**Glycoprotein secretome of wild-type primary mouse neurons [1-220 of 440]**

Primary mouse neurons were fed an azide-tagged sugar (ManNAz), which cells build into newly made glycoproteins. Glycoproteins released into the culture medium were then enriched with concanavalin A and click chemistry. The result is dominated by secreted proteins and by ectodomains of membrane proteins cut from the cell surface (shedding).

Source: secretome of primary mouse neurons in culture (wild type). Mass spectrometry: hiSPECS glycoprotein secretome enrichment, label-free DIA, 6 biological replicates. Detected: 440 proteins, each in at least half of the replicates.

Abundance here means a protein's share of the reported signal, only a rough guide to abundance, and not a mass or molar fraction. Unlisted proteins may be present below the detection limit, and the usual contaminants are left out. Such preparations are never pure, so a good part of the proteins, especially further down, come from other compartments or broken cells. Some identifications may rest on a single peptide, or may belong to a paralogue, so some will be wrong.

gene name	name	amount (ppm)
Cadm4	Cell adhesion molecule 4	47000
Chl1	Neural cell adhesion molecule L1-like protein	29000
Sema7a	Semaphorin-7A	28000
Ctsb	Cathepsin B	27000
Npc2	NPC intracellular cholesterol transporter 2	24000
Nrcam	Neuronal cell adhesion molecule	19000
Megf10	Multiple epidermal growth factor-like domains protein 10	16000
Ctsl	Procathepsin L	16000
Cpe	Carboxypeptidase E	15000
Golm1	Golgi membrane protein 1	11000
Cntn2	Contactin-2	11000
Lgmn	Legumain	11000
Col1a1	Collagen alpha-1(I) chain	11000
Ntm	Neurotrimin	9500
Ids	Iduronate 2-sulfatase	9400
Ptprg	Receptor-type tyrosine-protein phosphatase gamma	9000
Bcam	Basal cell adhesion molecule	7200
Rnaset2a/Rnaset2b	Ribonuclease T2-A	6500
Ctsd	Cathepsin D	6500
Rtn4rl2	Reticulon-4 receptor-like 2	5900
Negr1	Neuronal growth regulator 1	5600
Psap	Prosaposin	5600
Sema6d	Semaphorin-6D	5500
Lingo1	Leucine-rich repeat and immunoglobulin-like domain-containing nogo receptor-interacting protein 1	5300
Ppt1	Palmitoyl-protein thioesterase 1	5300
Hexb	Beta-hexosaminidase subunit beta	5200
Ncan	Neurocan core protein	5100
Olfm1	Noelin	4900
Sema6a	Semaphorin-6A	4800
C3	Complement C3	4600
Ggh	Gamma-glutamyl hydrolase	4600
Actbl2	Beta-actin-like protein 2	4500
Cst3	Cystatin-C	4300
Nell2	Protein kinase C-binding protein NELL2	4200
Igfbp3	Insulin-like growth factor-binding protein 3	3900
Actb/Actg1	Actin, cytoplasmic 1	3800
Sema4b	Semaphorin-4B	3800
Clstn2	Calsyntenin-2	3700
Lsamp	Limbic system-associated membrane protein	3700
Glg1	Golgi apparatus protein 1	3700
Ctsz	Cathepsin Z	3600
Efna3	Ephrin-A3	3400
Ccn3	CCN family member 3	3400
Ptpru	Receptor-type tyrosine-protein phosphatase U	3300
Cfb	Complement factor B	3300
Fgfr1	Fibroblast growth factor receptor 1	3300
L1cam	Neural cell adhesion molecule L1	3300
Thbs1	Thrombospondin-1	3200
Bcan	Brevican core protein	3100
Olfm2	Noelin-2	3000
Btd	Biotinidase	2800
Jup	Junction plakoglobin	2800
Gpr55	G-protein coupled receptor 55	2700
Omg	Oligodendrocyte-myelin glycoprotein	2700
Col3a1	Collagen alpha-1(III) chain	2700
Sirpa	Tyrosine-protein phosphatase non-receptor type substrate 1	2700
Cntn1	Contactin-1	2600
C1qb	Complement C1q subcomponent subunit B	2600
Cpq	Carboxypeptidase Q	2600
Ptk7	Inactive tyrosine-protein kinase 7	2600
Lrrc4b	Leucine-rich repeat-containing protein 4B	2400
Epdr1	Mammalian ependymin-related protein 1	2300
Cdh2	Cadherin-2	2200
Man2b2	Epididymis-specific alpha-mannosidase	2200
Col5a2	Collagen alpha-2(V) chain	2100
Efnb2	Ephrin-B2	2100
Col4a2	Collagen alpha-2(IV) chain	1900
Fn1	Fibronectin	1800
Gns	N-acetylglucosamine-6-sulfatase	1800
Serpini1	Neuroserpin	1700
Nxph1	Neurexophilin-1	1700
Insrr	Insulin receptor-related protein	1700
Ganab	Neutral alpha-glucosidase AB	1700
Upp2	Uridine phosphorylase 2	1700
Lum	Lumican	1700
Pld3	5'-3' exonuclease PLD3	1700
Spen	Msx2-interacting protein	1600
Nicol1	NELL2-interacting cell ontogeny regulator 1	1600
Rgma	Repulsive guidance molecule A	1600
Plbd2	Putative phospholipase B-like 2	1500
Dcc	Netrin receptor DCC	1500
P10404	MLV-related proviral Env polyprotein	1500
Cd200	OX-2 membrane glycoprotein	1400
Col11a1	Collagen alpha-1(XI) chain	1300
Ptprz1	Receptor-type tyrosine-protein phosphatase zeta	1300
Cant1	Soluble calcium-activated nucleotidase 1	1300
Dsp	Desmoplakin	1300
Ifnar2	Interferon alpha/beta receptor 2	1300
Neo1	Neogenin	1300
Ctbs	Di-N-acetylchitobiase	1300
Ctso	Cathepsin O	1300
Ptprk	Receptor-type tyrosine-protein phosphatase kappa	1200
Cbln4	Cerebellin-4	1200
Vstm2a	V-set and transmembrane domain-containing protein 2A	1200
Cfl1	Cofilin-1	1100
Col1a2	Collagen alpha-2(I) chain	1100
Cdh13	Cadherin-13	1100
Stc1	Stanniocalcin-1	1100
Manba	Beta-mannosidase	1100
Gpc1	Glypican-1	1100
Rtn4rl1	Reticulon-4 receptor-like 1	1000
Vnn1	Pantetheinase	1000
Sema6c	Semaphorin-6C	1000
Ctnnb1	Catenin beta-1	990
Plxdc2	Plexin domain-containing protein 2	960
Fstl1	Follistatin-related protein 1	900
Glb1	Beta-galactosidase	890
Nell1	Protein kinase C-binding protein NELL1	890
Ubb/Ubc/Rps27a/…	Polyubiquitin-B	880
Crtac1	Cartilage acidic protein 1	870
Lypd4	Ly6/PLAUR domain-containing protein 4	830
Egfr	Epidermal growth factor receptor	830
Sort1	Sortilin	820
Hyou1	Hypoxia up-regulated protein 1	820
Ctsa	Lysosomal protective protein	810
Fbln1	Fibulin-1	800
Aoc3/Aoc2	Amine oxidase [copper-containing] 3	790
Dag1	Dystroglycan 1	790
Mrc2	C-type mannose receptor 2	780
Nfasc	Neurofascin	780
H1-4	Histone H1.4	760
Apoe	Apolipoprotein E	750
L3mbtl4	Lethal(3)malignant brain tumor-like protein 4	750
Ptprf	Receptor-type tyrosine-protein phosphatase F	750
Megf11	Multiple epidermal growth factor-like domains protein 11	740
Pla2g7	Platelet-activating factor acetylhydrolase	740
Tmem132a	Transmembrane protein 132A	740
Sema6b	Semaphorin-6B	730
Igfbpl1	Insulin-like growth factor-binding protein-like 1	730
Ckb	Creatine kinase B-type	720
Golm2	Protein GOLM2	710
Ccdc88c	Protein Daple	710
B4gat1	Beta-1,4-glucuronyltransferase 1	700
Rtn4r	Reticulon-4 receptor	690
Tuba1a/Tuba1c	Tubulin alpha-1A chain	680
Marcks	Myristoylated alanine-rich C-kinase substrate	680
Ptprd	Receptor-type tyrosine-protein phosphatase delta	670
Iglon5	IgLON family member 5	660
Nrxn1	Neurexin-1	640
Ntrk2	BDNF/NT-3 growth factors receptor	640
Eef1a1	Elongation factor 1-alpha 1	640
Lamc1	Laminin subunit gamma-1	640
Hnrnpab	Heterogeneous nuclear ribonucleoprotein A/B	640
Nptn	Neuroplastin	640
Pkp1	Plakophilin-1	620
Robo1	Roundabout homolog 1	610
Ext2	Exostosin-2	600
Nrxn3	Neurexin-3	600
Plxnb2	Plexin-B2	600
Stmn2	Stathmin-2	600
Alcam	CD166 antigen	600
Lrrc4	Leucine-rich repeat-containing protein 4	590
Tnfrsf21	Tumor necrosis factor receptor superfamily member 21	590
Uchl1	Ubiquitin carboxyl-terminal hydrolase isozyme L1	580
Gapdh	Glyceraldehyde-3-phosphate dehydrogenase	580
Vcam1	Vascular cell adhesion protein 1	580
Marcksl1	MARCKS-related protein	570
Clu	Clusterin	550
Igf2r	Cation-independent mannose-6-phosphate receptor	550
Huwe1	E3 ubiquitin-protein ligase HUWE1	540
Hnrnpd	Heterogeneous nuclear ribonucleoprotein D0	540
Prdx2	Peroxiredoxin-2	530
Zfhx3/Zfhx4	Zinc finger homeobox protein 3	530
Ext1	Exostosin-1	530
Dnase2	Deoxyribonuclease-2-alpha	520
Smpd1	Sphingomyelin phosphodiesterase	520
Sema4c	Semaphorin-4C	510
Arsb	Arylsulfatase B	510
Ndst1	Bifunctional heparan sulfate N-deacetylase/N-sulfotransferase 1	500
Cadm2	Cell adhesion molecule 2	490
H3-5/H3c1/H3c2/…	Histone H3.3C	480
Islr2	Immunoglobulin superfamily containing leucine-rich repeat protein 2	480
Ptprs	Receptor-type tyrosine-protein phosphatase S	470
H2bc7/H2bc14/H2bc3/…	Histone H2B type 1-F/J/L	470
Sorl1	Sortilin-related receptor	470
Plod1	Procollagen-lysine,2-oxoglutarate 5-dioxygenase 1	470
Mcam	Cell surface glycoprotein MUC18	440
Fus	RNA-binding protein FUS	440
Adam9	Disintegrin and metalloproteinase domain-containing protein 9	440
B4galt3	Beta-1,4-galactosyltransferase 3	440
Rgmb	Repulsive guidance molecule B	430
Cntnap2	Contactin-associated protein-like 2	420
Adam12	Disintegrin and metalloproteinase domain-containing protein 12	410
Bmp3	Bone morphogenetic protein 3	410
Atrn	Attractin	410
Minpp1	Multiple inositol polyphosphate phosphatase 1	400
Nptxr	Neuronal pentraxin receptor	400
Sema5b	Semaphorin-5B	400
Lgals8	Galectin-8	400
Erh	Enhancer of rudimentary homolog	390
Tgfb2	Transforming growth factor beta-2 proprotein	390
Sez6	Seizure protein 6	390
Adgrl3	Adhesion G protein-coupled receptor L3	390
Anxa2	Annexin A2	380
Bmp1	Bone morphogenetic protein 1	380
Hspa8	Heat shock cognate 71 kDa protein	380
Plat	Tissue-type plasminogen activator	380
Met	Hepatocyte growth factor receptor	380
Sema3c	Semaphorin-3C	370
Pltp	Phospholipid transfer protein	370
Cxadr	Coxsackievirus and adenovirus receptor homolog	370
Tubb5	Tubulin beta-5 chain	370
Fuca1	Tissue alpha-L-fucosidase	360
Ctss	Cathepsin S	360
Aplp1	Amyloid beta precursor like protein 1	360
App	Amyloid-beta precursor protein	360
Arg1	Arginase-1	350
Cntnap4	Contactin-associated protein-like 4	350
Smpdl3a	Cyclic GMP-AMP phosphodiesterase SMPDL3A	340
Galnt10	Polypeptide N-acetylgalactosaminyltransferase 10	340
Pkm	Pyruvate kinase PKM	340
Cntn6	Contactin-6	340
Lyz1	Lysozyme C-1	340
Adgrg1	Adhesion G-protein coupled receptor G1	330
Cachd1	VWFA and cache domain-containing protein 1	330
Plod2	Procollagen-lysine,2-oxoglutarate 5-dioxygenase 2	320
Chga	Chromogranin-A	320
Fabp7	Fatty acid-binding protein, brain	320
Epha4	Ephrin type-A receptor 4	320
Rps12	Small ribosomal subunit protein eS12	310

Shed ectodomains of neuronal adhesion and guidance molecules (Cadm4, Chl1, Nrcam, Sema7a, Cntn2, Negr1, Lsamp) rank highly alongside lysosomal proteins such as cathepsins B, L and D, Npc2 and prosaposin, which neurons release through secretion. MEGF10, a phagocytic receptor, is among the more abundant shed proteins. Complement C3 and factor B may partly come from non-neuronal cells in the culture and not from the neurons.